# Mus musculus Butyrophilin-like protein 1 (Btnl1) [Q7TST0]

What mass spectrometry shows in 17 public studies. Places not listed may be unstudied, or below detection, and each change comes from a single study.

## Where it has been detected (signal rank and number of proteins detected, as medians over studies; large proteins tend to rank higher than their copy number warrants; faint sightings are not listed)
- small intestine epithelium  rank 760 of 4200 (2 studies, 260 to 1300)
- intestinal villus  rank 530 of 1000 (1 study)
- ileum  rank 2200 of 6100 (1 study)
- small intestine  rank 2400 of 6000 (2 studies, 2400 to 2500)
- large intestine  rank 3100 of 7300 (1 study)
- intestinal epithelial cells  rank 3500 of 7300 (1 study)
- colon epithelial cells  rank 3600 of 6800 (1 study)
- intestine  rank 3800 of 7800 (2 studies, 2900 to 4700)
- proximal colon  rank 3400 of 5900 (1 study)
- jejunum  rank 3500 of 5400 (3 studies, 2200 to 4000)

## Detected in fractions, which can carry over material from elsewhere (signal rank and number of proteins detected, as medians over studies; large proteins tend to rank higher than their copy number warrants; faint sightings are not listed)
- intestine, integral membranes  rank 330 of 1900 (1 study)

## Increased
- Myc knockout vs control — splenic follicular B cells from mice, sorted and activated in culture with anti-IgM and IL-4 for 24 h — 2.4× (n=3)
- differentiated enterocyte-like state (Wnt inhibition with IWP-2) vs crypt-like state (Wnt stimulation with CHIR99021) — mini-gut organoids grown from mouse Lgr5+ intestinal stem cells in Matrigel — 9.8× (n=3)
- differentiated (Wnt inhibition, IWP-2) vs crypt-like (Wnt stimulation, CHIR99021) — mini-gut organoids grown in Matrigel from mouse Lgr5+ intestinal stem cells — 19× (n=3)

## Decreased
- wild-type C. rodentium-attached cells (6 dpi) vs uninfected — EpCAM+ colonic epithelial cells sorted from distal colon of C57BL/6 mice — 3.9× (n=3)
- CRM12 C. rodentium-attached cells (6 dpi) vs uninfected — EpCAM+ colonic epithelial cells sorted from distal colon of C57BL/6 mice — 3.3× (n=3)

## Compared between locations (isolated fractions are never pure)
- villi vs crypts, both pair-fed — Mus musculus — 3.4× higher (n=7)
- epithelial cell-enriched fraction vs whole jejunum tissue — Mus musculus — 2× higher (n=9)